## Peptidyl-tRNA hydrolase 2, mitochondrial (Ptrh2) in Mus musculus (entries 1 to 182 of 364)

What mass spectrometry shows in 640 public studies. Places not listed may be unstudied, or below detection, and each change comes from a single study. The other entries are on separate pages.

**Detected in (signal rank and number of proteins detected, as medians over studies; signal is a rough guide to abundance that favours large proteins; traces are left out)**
MIN6 cells; no. 450 of 5600 (2 studies, 320 to 580)
dentate gyrus; no. 500 of 4700 (1 study)
liver-recruited macrophages; no. 660 of 4600 (1 study)
hematopoietic progenitor cells; no. 800 of 6600 (1 study)
pancreatic epithelial cells; no. 780 of 5400 (1 study)
Y1 cells; no. 640 of 3400 (1 study)
blood progenitor cells; no. 1000 of 8300 (1 study)
retinal progenitor cells; no. 790 of 4700 (1 study)
pancreas; no. 810 of 4800 (4 studies, 660 to 1200)
Pfa1 embryonic fibroblasts; no. 520 of 1900 (1 study)
cardiomyocytes; no. 890 of 5500 (3 studies, 870 to 2400)
small cell lung cancer cells; no. 940 of 5700 (1 study)
subcutaneous adipose tissue; no. 1200 of 8700 (1 study)
Hepa 1-6 cells; no. 1000 of 6100 (2 studies, 630 to 1500)
IMG microglial cells; no. 1200 of 7700 (2 studies, 1100 to 1300)
hepatocytes; no. 1000 of 5300 (4 studies, 470 to 2500)
lacrimal gland; no. 530 of 1500 (1 study)
Pfa1 cells; no. 900 of 4100 (1 study)
Hoxb8-derived macrophages; no. 1000 of 5100 (2 studies, 850 to 1200)
macrophages; no. 1100 of 5500 (2 studies, 850 to 1300)
RIL-175 cells; no. 620 of 1900 (1 study)
brown adipose tissue; no. 960 of 4300 (11 studies, middle half 780 to 1000)
head; no. 1100 of 5800 (1 study)
Hoxb8-derived neutrophils; no. 920 of 3900 (1 study)
spinal cord macrophages; no. 1400 of 8400 (1 study)
cortical cultures (Mus musculus with Human alphaherpesvirus 1); no. 960 of 4100 (1 study)
bone marrow inflammatory monocytes; no. 1200 of 6700 (1 study)
iKras PDAC cells; no. 1100 of 5100 (1 study)
pancreatic cancer organoids; no. 1100 of 5100 (1 study)
Hoxb8 progenitor cells; no. 1100 of 4800 (1 study)
gastruloids; no. 1100 of 5000 (1 study)
visceral adipose tissue; no. 1500 of 8700 (1 study)
TtT/GF cells; no. 690 of 2000 (1 study)
Renca cells; no. 480 of 920 (1 study)
LSK hematopoietic stem and progenitor cells; no. 610 of 1500 (1 study)
LM3 cells; no. 1200 of 5800 (1 study)
E0771 cells; no. 1200 of 6000 (1 study)
Neuro-2a cells; no. 1100 of 5200 (4 studies, 630 to 1400)
oocytes and preimplantation embryos; no. 820 of 2600 (1 study)
pancreatic islets; no. 1200 of 5900 (5 studies, 960 to 3100)
mIMCD-3 cells; no. 1200 of 5100 (2 studies, 730 to 1600)
skeletal muscle fibers; no. 710 of 1800 (1 study)
left ventricle; no. 1200 of 4900 (3 studies, 950 to 2000)
bEnd.3 cells; no. 1200 of 5300 (2 studies, 1100 to 1400)
preCFU-E bone marrow progenitors; no. 1100 of 4400 (1 study)
AML cells; no. 1300 of 5600 (1 study)
BV-2 cells; no. 1300 of 6000 (5 studies, 970 to 2900)
primary neurons; no. 1600 of 9200 (1 study)
kidney medullary cells; no. 1200 of 4200 (1 study)
somites; no. 1500 of 7500 (1 study)
blood myeloid cells; no. 1400 of 6000 (1 study)
intestinal organoids; no. 1200 of 4600 (3 studies, 930 to 1500)
pluripotent stem cells; no. 1500 of 7000 (1 study)
C2C12 myotubes; no. 1100 of 3700 (4 studies, 690 to 1800)
3T3-L1 adipocytes; no. 990 of 3000 (1 study)
right ventricle; no. 1300 of 4900 (3 studies, 1100 to 3100)
RAW264.7 cells; no. 1300 of 4900 (5 studies, 1100 to 2300)
neural stem cells; no. 1100 of 3600 (4 studies, 450 to 2100)
NSC-34 cells; no. 1500 of 6300 (1 study)
granulosa cells; no. 1100 of 3200 (1 study)
embryo; no. 1400 of 5700 (1 study)
colon epithelium (Mus musculus with Citrobacter rodentium); no. 1500 of 6300 (1 study)
cortical cultures; no. 1200 of 4200 (1 study)
tibialis anterior muscle; no. 960 of 2500 (2 studies, 260 to 1700)
pancreatic cancer cells; no. 1600 of 7100 (1 study)
mixed forebrain culture; no. 1100 of 3300 (1 study)
NCU10K cells; no. 1200 of 3600 (1 study)
primary myoblasts; no. 1400 of 5000 (2 studies, 1200 to 1600)
Ba/F3 cells; no. 1400 of 4900 (3 studies, 1100 to 1400)
GT1-7 cells; no. 1200 of 3700 (1 study)
reprogrammed hepatocytes; no. 1200 of 3800 (1 study)
colon absorptive progenitor cells; no. 800 of 1600 (1 study)
peritoneal macrophages; no. 1600 of 6800 (1 study)
gastrocnemius muscle; no. 1400 of 4700 (2 studies, 1000 to 1700)
anterior presomitic mesoderm; no. 1700 of 7500 (1 study)
intestinal epithelial cells; no. 1700 of 7300 (1 study)
cancer-associated fibroblasts; no. 1500 of 5500 (1 study)
bone marrow-derived dendritic cells (Mus musculus with Murine coronavirus); no. 1000 of 2600 (1 study)
calvarial osteoblasts; no. 1400 of 4800 (1 study)
embryonic fibroblasts; no. 1400 of 4800 (26 studies, middle half 1100 to 1900)
gastric epithelial cells; no. 1400 of 4400 (1 study)
cultured microglia; no. 1700 of 7000 (1 study)
splenic red pulp macrophages; no. 1700 of 6400 (1 study)
colon crypt stem cells; no. 830 of 1600 (1 study)
primary hepatocytes; no. 1500 of 4900 (2 studies, 1100 to 1900)
thymus; no. 1800 of 7800 (3 studies, 1600 to 3100)
colon enterocytes; no. 830 of 1500 (1 study)
immortalized bone marrow-derived macrophages; no. 1400 of 4300 (4 studies, 790 to 1900)
embryonic cerebral cortex; no. 1700 of 6200 (2 studies, 550 to 2900)
forearm bone; no. 1800 of 6400 (1 study)
aorta; no. 1500 of 4800 (1 study)
quadriceps muscle; no. 1400 of 4200 (2 studies, 1200 to 1700)
bone marrow; no. 1900 of 7600 (2 studies, 1900 to 2000)
preMegE bone marrow progenitors; no. 1400 of 4200 (1 study)
fibroblasts; no. 1800 of 6400 (2 studies, 650 to 2900)
embryonic stem cells; no. 1600 of 4900 (26 studies, middle half 1300 to 1900)
colon epithelial cells; no. 1600 of 4700 (5 studies, 960 to 3100)
superior mesenteric artery; no. 1100 of 2400 (1 study)
osteoclasts; no. 1300 of 3400 (1 study)
bone marrow-derived dendritic cells; no. 1200 of 2900 (2 studies, 980 to 1500)
KP-1 cells; no. 1400 of 3600 (1 study)
natural killer cells; no. 1500 of 4600 (2 studies, 1100 to 2000)
AML12 cells; no. 1500 of 4100 (3 studies, 1200 to 1800)
brain endothelial cells; no. 1600 of 4900 (4 studies, 1100 to 1800)
induced regulatory T cells; no. 1400 of 3800 (1 study)
CGR8 cells; no. 1800 of 6000 (1 study)
pelvis; no. 1800 of 6100 (1 study)
N9 microglia; no. 1900 of 6300 (1 study)
alveolar macrophages; no. 1500 of 4000 (1 study)
CT26 cells; no. 1100 of 2100 (1 study)
KPK cells; no. 1400 of 3700 (1 study)
fetal liver HSPCs; no. 1400 of 3800 (1 study)
femur; no. 1900 of 6200 (1 study)
pericytes; no. 1700 of 5000 (1 study)
soleus muscle; no. 1600 of 4800 (5 studies, 440 to 2000)
MutuDC cells; no. 1900 of 6400 (1 study)
heart left ventricle; no. 1500 of 4200 (5 studies, 570 to 2300)
lymph node fibroblastic reticular cells; no. 1300 of 2800 (1 study)
muscle; no. 1400 of 3500 (1 study)
hippocampal neurons; no. 2100 of 7300 (2 studies, 1600 to 2500)
intestinal crypts; no. 1500 of 3800 (2 studies, 1200 to 1800)
BMA3.1A7 cells; no. 1800 of 5500 (1 study)
skeletal muscle; no. 1500 of 3700 (11 studies, middle half 1100 to 2000)
MPC3 cells; no. 1200 of 2500 (1 study)
liver; no. 1700 of 4800 (82 studies, middle half 1200 to 2300)
J774A.1 cells; no. 1900 of 5900 (1 study)
forepaw; no. 1500 of 3500 (1 study)
dorsal root ganglion macrophages; no. 1100 of 1900 (1 study)
CD8+ T cells; no. 2000 of 6600 (13 studies, middle half 1800 to 2400)
morula; no. 1700 of 4300 (2 studies, 1500 to 1800)
Paneth cells; no. 1700 of 4600 (1 study)
tenocytes; no. 2000 of 6200 (1 study)
lung fibroblasts; no. 2100 of 7100 (1 study)
posterior presomitic mesoderm; no. 2200 of 7400 (1 study)
dorsal root ganglion; no. 2300 of 7900 (3 studies, 1800 to 3000)
RAW264.7 cells (Mus musculus with Streptococcus suis); no. 1400 of 2800 (1 study)
spermatogonia; no. 2000 of 5900 (2 studies, 1500 to 2500)
epididymal white adipose tissue; no. 1900 of 5500 (4 studies, 1700 to 2100)
back skin dermis; no. 1100 of 1900 (1 study)
bone marrow monocytes; no. 1700 of 4100 (1 study)
glomerulus; no. 1900 of 5300 (2 studies, 1300 to 2500)
CLU177 cells; no. 1700 of 4100 (1 study)
cortical neurons; no. 2000 of 5500 (7 studies, 590 to 4400)
cytotoxic T cells; no. 2200 of 6600 (5 studies, 2000 to 2700)
heart; no. 1700 of 4000 (26 studies, middle half 1400 to 2400)
cultured hippocampal neurons; no. 1800 of 4400 (1 study)
olfactory bulb; no. 1600 of 3600 (3 studies, 1400 to 2100)
gonadal white adipocytes; no. 2300 of 7600 (1 study)
blastocyst; no. 1800 of 4400 (3 studies, 1300 to 2300)
round spermatids; no. 2100 of 6100 (2 studies, 1600 to 2600)
T cells; no. 2100 of 6100 (3 studies, 1800 to 2600)
neuroblastoma tumor; no. 2400 of 8200 (2 studies, 1100 to 3800)
pulmonary artery smooth muscle cells; no. 1300 of 2200 (1 study)
CD4+ T cells; no. 2200 of 6600 (6 studies, 1300 to 3600)
spleen; no. 2200 of 6300 (12 studies, middle half 1600 to 2900)
bone marrow pro/pre-B cells; no. 1800 of 4200 (1 study)
back skin; no. 1600 of 3600 (1 study)
immortalized macrophages; no. 1600 of 3400 (2 studies, 1300 to 2000)
spermatocytes; no. 2300 of 7000 (1 study)
preosteoclasts; no. 2100 of 5600 (1 study)
cortical neurons (Mus musculus with West Nile virus); no. 2000 of 4800 (1 study)
skin fibroblasts; no. 2100 of 5400 (1 study)
cecum; no. 1800 of 4200 (1 study)
prostate; no. 1600 of 3100 (2 studies, 1500 to 1600)
heart infarct border zone; no. 1500 of 2900 (1 study)
sublingual gland; no. 1800 of 3900 (1 study)
jejunum; no. 2300 of 6700 (2 studies, 2100 to 2500)
glomeruli; no. 2800 of 9700 (1 study)
circle of Willis; no. 1800 of 4000 (1 study)
C2C12 cells; no. 2200 of 6100 (2 studies, 2000 to 2400)
hippocampal CA pyramidal cell layer; no. 1800 of 3800 (1 study)
hippocampal slice culture; no. 1200 of 1800 (1 study)
frontal cortex; no. 2100 of 5400 (2 studies, 1500 to 2800)
nucleus pulposus; no. 1900 of 4300 (1 study)
NIH-3T3 cells; no. 2100 of 5300 (6 studies, 1300 to 3200)
EpH4 cells; no. 1200 of 1800 (1 study)
submandibular gland; no. 1800 of 3900 (1 study)
kidney (Mus musculus with Mouse kidney parvovirus); no. 1300 of 2100 (1 study)
bone marrow-derived macrophages; no. 1900 of 4300 (12 studies, middle half 1600 to 2700)
cortical GFP-negative cells; no. 1800 of 3900 (2 studies)
stomach; no. 2600 of 7700 (3 studies, 2300 to 2800)
Hoxb8-FL cells; no. 1500 of 2600 (1 study)